## Active regulator of SIRT1 (RPS19BP1) in Bos taurus [A6H7J2]

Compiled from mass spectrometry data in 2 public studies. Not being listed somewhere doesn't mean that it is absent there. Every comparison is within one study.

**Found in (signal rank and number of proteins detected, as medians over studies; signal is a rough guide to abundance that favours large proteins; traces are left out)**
- myoblasts: rank 1200 of 4800 (1 study)
- soft palate epithelial cells (Bos taurus with Foot-and-mouth disease virus): rank 880 of 2400 (1 study)

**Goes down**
- primary bovine myoblast lines derived from skeletal muscle and expanded in culture; conventional differentiation medium vs undifferentiated myoblasts in myoblast medium: 2× (n=2)